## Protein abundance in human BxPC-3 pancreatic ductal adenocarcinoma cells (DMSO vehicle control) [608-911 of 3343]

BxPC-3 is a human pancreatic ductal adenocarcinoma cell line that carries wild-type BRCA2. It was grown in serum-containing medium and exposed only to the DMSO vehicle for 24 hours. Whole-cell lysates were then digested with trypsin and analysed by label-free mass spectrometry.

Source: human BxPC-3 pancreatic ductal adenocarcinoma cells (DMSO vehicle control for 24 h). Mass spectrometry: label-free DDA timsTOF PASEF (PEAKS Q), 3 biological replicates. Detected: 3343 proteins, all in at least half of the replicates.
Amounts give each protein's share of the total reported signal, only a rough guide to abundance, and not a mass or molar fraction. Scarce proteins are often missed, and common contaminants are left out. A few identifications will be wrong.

symbol	protein name	abundance (ppm)
USP7	Ubiquitin carboxyl-terminal hydrolase 7	330
UBR4	E3 ubiquitin-protein ligase UBR4	330
UBE2L3	Ubiquitin-conjugating enzyme E2 L3	330
PLOD1	Procollagen-lysine,2-oxoglutarate 5-dioxygenase 1	330
PPA1	Inorganic pyrophosphatase	330
ATP5PO	ATP synthase peripheral stalk subunit OSCP, mitochondrial	330
TRIP6	Thyroid receptor-interacting protein 6	330
TNPO3	Transportin-3	330
NOLC1	Nucleolar and coiled-body phosphoprotein 1	320
SMARCA1	SWI/SNF-related matrix-associated actin-dependent regulator of chromatin subfamily A member 1	320
LMO7	LIM domain only protein 7	320
ADSL	Adenylosuccinate lyase	320
CNOT1	CCR4-NOT transcription complex subunit 1	320
RNH1	Ribonuclease inhibitor	320
HNRNPD	Heterogeneous nuclear ribonucleoprotein D0	320
LIG1	DNA ligase 1	320
PPFIBP1	Liprin-beta-1	320
GNAI2	Guanine nucleotide-binding protein G(i) subunit alpha-2	320
MTOR	Serine/threonine-protein kinase mTOR	320
PFKM	ATP-dependent 6-phosphofructokinase, muscle type	320
OSBP	Oxysterol-binding protein 1	320
NDUFAB1	Acyl carrier protein, mitochondrial	320
NHERF1	Na(+)/H(+) exchange regulatory cofactor NHE-RF1	320
MCFD2	Multiple coagulation factor deficiency protein 2	310
CALD1	Caldesmon	310
HNRNPUL2	Heterogeneous nuclear ribonucleoprotein U-like protein 2	310
CTSC	Dipeptidyl peptidase 1	310
COX5A	Cytochrome c oxidase subunit 5A, mitochondrial	310
EIF4H	Eukaryotic translation initiation factor 4H	310
RECQL	ATP-dependent DNA helicase Q1	310
PPT1	Palmitoyl-protein thioesterase 1	310
CDK1	Cyclin-dependent kinase 1	310
CDK6	Cyclin-dependent kinase 6	310
ATP6V1B2	V-type proton ATPase subunit B, brain isoform	310
SCP2	Sterol carrier protein 2	310
TNKS1BP1	182 kDa tankyrase-1-binding protein	310
UPP1	Uridine phosphorylase 1	310
EIF3L	Eukaryotic translation initiation factor 3 subunit L	310
SH3BP1	SH3 domain-binding protein 1	300
EML2	Echinoderm microtubule-associated protein-like 2	300
AIMP2	Aminoacyl tRNA synthase complex-interacting multifunctional protein 2	300
RANGAP1	Ran GTPase-activating protein 1	300
TRIP13	Pachytene checkpoint protein 2 homolog	300
CUL1	Cullin-1	300
TFRC	Transferrin receptor protein 1	300
HP1BP3	Heterochromatin protein 1-binding protein 3	300
UBA6	Ubiquitin-like modifier-activating enzyme 6	300
ADH5	Alcohol dehydrogenase class-3	300
UGGT1	UDP-glucose:glycoprotein glucosyltransferase 1	300
SPTLC1	Serine palmitoyltransferase 1	300
ECPAS	Proteasome adapter and scaffold protein ECM29	300
LRRC59	Leucine-rich repeat-containing protein 59	290
CARM1	Histone-arginine methyltransferase CARM1	290
DDX21	Nucleolar RNA helicase 2	290
HADHB	Trifunctional enzyme subunit beta, mitochondrial	290
HIBADH	3-hydroxyisobutyrate dehydrogenase, mitochondrial	290
LTA4H	Leukotriene A-4 hydrolase	290
PGRMC1	Membrane-associated progesterone receptor component 1	290
CMPK1	UMP-CMP kinase	290
LGMN	Legumain	290
PSMD5	26S proteasome non-ATPase regulatory subunit 5	290
PLIN3	Perilipin-3	290
RAD23B	UV excision repair protein RAD23 homolog B	290
FAF2	FAS-associated factor 2	290
CAVIN3	Caveolae-associated protein 3	290
CKAP5	Cytoskeleton-associated protein 5	290
NSDHL	Sterol-4-alpha-carboxylate 3-dehydrogenase, decarboxylating	290
CYFIP1	Cytoplasmic FMR1-interacting protein 1	290
DUT	Deoxyuridine 5'-triphosphate nucleotidohydrolase, mitochondrial	290
ANXA3	Annexin A3	290
PLCB3	1-phosphatidylinositol 4,5-bisphosphate phosphodiesterase beta-3	290
PCMT1	Protein-L-isoaspartate(D-aspartate) O-methyltransferase	280
COLGALT1	Procollagen galactosyltransferase 1	280
PCBP2	Poly(rC)-binding protein 2	280
CUL4B	Cullin-4B	280
PDLIM1	PDZ and LIM domain protein 1	280
RPL26	Large ribosomal subunit protein uL24	280
SRSF1	Serine/arginine-rich splicing factor 1	280
MRE11	Double-strand break repair protein MRE11	280
GFPT1	Glutamine--fructose-6-phosphate aminotransferase [isomerizing] 1	280
LAP3	Cytosol aminopeptidase	280
CHORDC1	Cysteine and histidine-rich domain-containing protein 1	280
PEA15	Astrocytic phosphoprotein PEA-15	280
IRF6	Interferon regulatory factor 6	280
TXNRD1	Thioredoxin reductase 1, cytoplasmic	280
G3BP2	Ras GTPase-activating protein-binding protein 2	280
NPEPPS	Puromycin-sensitive aminopeptidase	280
CPT1A	Carnitine O-palmitoyltransferase 1, liver isoform	280
ARHGEF2	Rho guanine nucleotide exchange factor 2	280
STXBP2	Syntaxin-binding protein 2	280
RPL12	Large ribosomal subunit protein uL11	280
KPNA4	Importin subunit alpha-3	280
BAIAP2	BAR/IMD domain-containing adapter protein 2	280
VIM	Vimentin	280
NSF	Vesicle-fusing ATPase	280
RPS6KA1	Ribosomal protein S6 kinase alpha-1	270
ANP32B	Acidic leucine-rich nuclear phosphoprotein 32 family member B	270
CLIC1	Chloride intracellular channel protein 1	270
H2AC6	Histone H2A type 1-C	270
AK2	Adenylate kinase 2, mitochondrial	270
LASP1	LIM and SH3 domain protein 1	270
TAOK3	Serine/threonine-protein kinase TAO3	270
CORO1C	Coronin-1C	270
PXN	Paxillin	270
RAB3GAP1	Rab3 GTPase-activating protein catalytic subunit	270
ACADM	Medium-chain specific acyl-CoA dehydrogenase, mitochondrial	270
RTCB	RNA-splicing ligase RtcB homolog	270
OXCT1	Succinyl-CoA:3-ketoacid coenzyme A transferase 1, mitochondrial	270
NUP155	Nuclear pore complex protein Nup155	270
ESYT2	Extended synaptotagmin-2	270
SRP68	Signal recognition particle subunit SRP68	270
MAP2K1	Dual specificity mitogen-activated protein kinase kinase 1	270
GALE	UDP-glucose 4-epimerase	270
NT5C2	Cytosolic purine 5'-nucleotidase	270
EFHD2	EF-hand domain-containing protein D2	270
EIF5B	Eukaryotic translation initiation factor 5B	270
PTPN11	Tyrosine-protein phosphatase non-receptor type 11	270
MCM5	DNA replication licensing factor MCM5	270
TOMM70	Mitochondrial import receptor subunit TOM70	270
TRA2B	Transformer-2 protein homolog beta	270
VDAC2	Non-selective voltage-gated ion channel VDAC2	270
PSMD12	26S proteasome non-ATPase regulatory subunit 12	270
NAT10	RNA cytidine acetyltransferase	270
PDLIM5	PDZ and LIM domain protein 5	270
COPS4	COP9 signalosome complex subunit 4	270
PFKFB2	6-phosphofructo-2-kinase/fructose-2,6-bisphosphatase 2	260
TWF1	Twinfilin-1	260
CORO1B	Coronin-1B	260
RDX	Radixin	260
AKR1A1	Aldo-keto reductase family 1 member A1	260
ACAT1	Acetyl-CoA acetyltransferase, mitochondrial	260
COPS6	COP9 signalosome complex subunit 6	260
TCOF1	Treacle protein	260
GOLGB1	Golgin subfamily B member 1	260
BSG	Basigin	260
HMGA2	High mobility group protein HMGI-C	260
PCBP1	Poly(rC)-binding protein 1	260
SET	Protein SET	260
SRPRA	Signal recognition particle receptor subunit alpha	260
TBRG4	FAST kinase domain-containing protein 4	260
DHCR24	Delta(24)-sterol reductase	260
RDH11	Retinol dehydrogenase 11	260
STAG2	Cohesin subunit SA-2	250
DDX39A	ATP-dependent RNA helicase DDX39A	250
PSME3	Proteasome activator complex subunit 3	250
DCTN1	Dynactin subunit 1	250
MYBBP1A	Myb-binding protein 1A	250
PTGES2	Prostaglandin E synthase 2	250
FEN1	Flap endonuclease 1	250
NOP56	Nucleolar protein 56	250
OGDH	2-oxoglutarate dehydrogenase complex component E1	250
UBA2	SUMO-activating enzyme subunit 2	250
RAB1B	Ras-related protein Rab-1B	250
ABCE1	ATP-binding cassette sub-family E member 1	250
POLR2B	DNA-directed RNA polymerase II subunit RPB2	250
GOT1	Aspartate aminotransferase, cytoplasmic	250
ERMP1	Endoplasmic reticulum metallopeptidase 1	250
XRN2	5'-3' exoribonuclease 2	250
ACAD9	Complex I assembly factor ACAD9, mitochondrial	250
ATP5MG	ATP synthase F(0) complex subunit g, mitochondrial	250
RPL11	Large ribosomal subunit protein uL5	250
DBNL	Drebrin-like protein	250
CAD	Multifunctional protein CAD	250
DNAJA2	DnaJ homolog subfamily A member 2	250
SPAG9	C-Jun-amino-terminal kinase-interacting protein 4	240
CLINT1	Clathrin interactor 1	240
LARP1	La-related protein 1	240
NCLN	BOS complex subunit NCLN	240
ALDOC	Fructose-bisphosphate aldolase C	240
MAP4	Microtubule-associated protein 4	240
PLAA	Phospholipase A-2-activating protein	240
TXLNA	Alpha-taxilin	240
RPA1	Replication protein A 70 kDa DNA-binding subunit	240
LUZP1	Leucine zipper protein 1	240
MOGS	Mannosyl-oligosaccharide glucosidase	240
RANBP2	E3 SUMO-protein ligase RanBP2	240
BTF3L4	Transcription factor BTF3 homolog 4	240
RPRD1B	Regulation of nuclear pre-mRNA domain-containing protein 1B	240
EIF3K	Eukaryotic translation initiation factor 3 subunit K	240
MTCH2	Mitochondrial carrier homolog 2	240
OSBPL3	Oxysterol-binding protein-related protein 3	240
NAPA	Alpha-soluble NSF attachment protein	240
TMEM43	Transmembrane protein 43	240
PDCD11	Protein RRP5 homolog	240
CTSB	Cathepsin B	230
RBM25	RNA-binding protein 25	230
DDX18	ATP-dependent RNA helicase DDX18	230
GTPBP4	GTP-binding protein 4	230
RAB3GAP2	Rab3 GTPase-activating protein non-catalytic subunit	230
MACF1	Microtubule-actin cross-linking factor 1, isoforms 1/2/3/4/5	230
PRMT5	Protein arginine N-methyltransferase 5	230
CAPZA1	F-actin-capping protein subunit alpha-1	230
RAB21	Ras-related protein Rab-21	230
ATP6V1A	V-type proton ATPase catalytic subunit A	230
GCLM	Glutamate--cysteine ligase regulatory subunit	230
SMARCA5	SWI/SNF-related matrix-associated actin-dependent regulator of chromatin subfamily A member 5	230
WBP11	WW domain-binding protein 11	230
STOML2	Stomatin-like protein 2, mitochondrial	230
INF2	Inverted formin-2	230
SRP14	Signal recognition particle 14 kDa protein	230
MYO1C	Unconventional myosin-Ic	230
FUBP3	Far upstream element-binding protein 3	230
GBP1	Guanylate-binding protein 1	230
ADSS2	Adenylosuccinate synthetase isozyme 2	230
CSNK2B	Casein kinase II subunit beta	230
SNRNP40	U5 small nuclear ribonucleoprotein 40 kDa protein	230
ATP5F1C	ATP synthase F(1) complex subunit gamma, mitochondrial	230
SEC23B	Protein transport protein Sec23B	230
NCAPD2	Condensin complex subunit 1	230
PICALM	Phosphatidylinositol-binding clathrin assembly protein	230
IGF2R	Cation-independent mannose-6-phosphate receptor	230
FAM114A1	Protein NOXP20	230
HACD3	Very-long-chain (3R)-3-hydroxyacyl-CoA dehydratase 3	230
NUP205	Nuclear pore complex protein Nup205	230
PSMA5	Proteasome subunit alpha type-5	230
PRKAA1	5'-AMP-activated protein kinase catalytic subunit alpha-1	220
TPP2	Tripeptidyl-peptidase 2	220
SLC16A1	Monocarboxylate transporter 1	220
DDOST	Dolichyl-diphosphooligosaccharide--protein glycosyltransferase 48 kDa subunit	220
PHGDH	D-3-phosphoglycerate dehydrogenase	220
UGP2	UTP--glucose-1-phosphate uridylyltransferase	220
ALCAM	CD166 antigen	220
FUBP1	Far upstream element-binding protein 1	220
CLIP1	CAP-Gly domain-containing linker protein 1	220
KYNU	Kynureninase	220
PON2	Serum paraoxonase/arylesterase 2	220
DENR	Density-regulated protein	220
CKMT1A	Creatine kinase U-type, mitochondrial	220
SUGT1	Protein SGT1 homolog	220
BASP1	Brain acid soluble protein 1	220
SERPINB13	Serpin B13	220
PDCD5	Programmed cell death protein 5	220
DFFA	DNA fragmentation factor subunit alpha	220
RFC5	Replication factor C subunit 5	220
ELAVL1	ELAV-like protein 1	220
EBNA1BP2	Probable rRNA-processing protein EBP2	220
ZC3HAV1	Zinc finger CCCH-type antiviral protein 1	210
SQSTM1	Sequestosome-1	210
HMGN2	Non-histone chromosomal protein HMG-17	210
SRP54	Signal recognition particle subunit SRP54	210
MOV10	Helicase MOV-10	210
PDHB	Pyruvate dehydrogenase E1 component subunit beta, mitochondrial	210
CHMP4B	Charged multivesicular body protein 4b	210
ITGA2	Integrin alpha-2	210
TMX1	Thioredoxin-related transmembrane protein 1	210
DEK	Protein DEK	210
SKP1	S-phase kinase-associated protein 1	210
HADH	Hydroxyacyl-coenzyme A dehydrogenase, mitochondrial	210
IMMT	MICOS complex subunit MIC60	210
MCM2	DNA replication licensing factor MCM2	210
COX6C	Cytochrome c oxidase subunit 6C	210
AP3D1	AP-3 complex subunit delta-1	210
MAT2B	Methionine adenosyltransferase 2 subunit beta	210
EIF4G2	Eukaryotic translation initiation factor 4 gamma 2	210
GYS1	Glycogen [starch] synthase, muscle	210
BLVRA	Biliverdin reductase A	210
SRRM2	Serine/arginine repetitive matrix protein 2	210
SPINT2	Kunitz-type protease inhibitor 2	210
ATXN2L	Ataxin-2-like protein	210
UMPS	Uridine 5'-monophosphate synthase	210
TBC1D2	TBC1 domain family member 2A	210
MAT2A	S-adenosylmethionine synthase isoform type-2	210
MTA2	Metastasis-associated protein MTA2	210
FAM83H	Protein FAM83H	210
ACOT9	Acyl-coenzyme A thioesterase 9, mitochondrial	210
EXOC1	Exocyst complex component 1	210
RRM1	Ribonucleoside-diphosphate reductase large subunit	210
HARS1	Histidine--tRNA ligase, cytoplasmic	210
HSDL2	Hydroxysteroid dehydrogenase-like protein 2	210
CYC1	Cytochrome c1, heme protein, mitochondrial	210
ATP6V1E1	V-type proton ATPase subunit E 1	210
SRRM1	Serine/arginine repetitive matrix protein 1	210
GCLC	Glutamate--cysteine ligase catalytic subunit	210
RHOA	Transforming protein RhoA	200
LSM4	U6 snRNA-associated Sm-like protein LSm4	200
GLRX3	Glutaredoxin-3	200
SPTBN2	Spectrin beta chain, non-erythrocytic 2	200
DSG2	Desmoglein-2	200
CAT	Catalase	200
STT3A	Dolichyl-diphosphooligosaccharide--protein glycosyltransferase subunit STT3A	200
GCDH	Glutaryl-CoA dehydrogenase, mitochondrial	200
TAF15	TATA-binding protein-associated factor 2N	200
TUBGCP2	Gamma-tubulin complex component 2	200
CPOX	Oxygen-dependent coproporphyrinogen-III oxidase, mitochondrial	200
MACROD1	ADP-ribose glycohydrolase MACROD1	200
PRPF40A	Pre-mRNA-processing factor 40 homolog A	200
GRHPR	Glyoxylate reductase/hydroxypyruvate reductase	200
ABCF1	ATP-binding cassette sub-family F member 1	200
STT3B	Dolichyl-diphosphooligosaccharide--protein glycosyltransferase subunit STT3B	200
NRDC	Nardilysin	200
RPL14	Large ribosomal subunit protein eL14	200
HCFC1	Host cell factor 1	200
PCNP	PEST proteolytic signal-containing nuclear protein	200
NMT1	Glycylpeptide N-tetradecanoyltransferase 1	200
CAPZA2	F-actin-capping protein subunit alpha-2	190
PITRM1	Presequence protease, mitochondrial	190
TOMM34	Mitochondrial import receptor subunit TOM34	190
GLO1	Lactoylglutathione lyase	190
LYPLA2	Acyl-protein thioesterase 2	190
DDTL	D-dopachrome decarboxylase-like protein	190
UGT1A10	UDP-glucuronosyltransferase 1A10	190
IDH3B	Isocitrate dehydrogenase [NAD] subunit beta, mitochondrial	190
EIF3E	Eukaryotic translation initiation factor 3 subunit E	190
FARSB	Phenylalanine--tRNA ligase beta subunit	190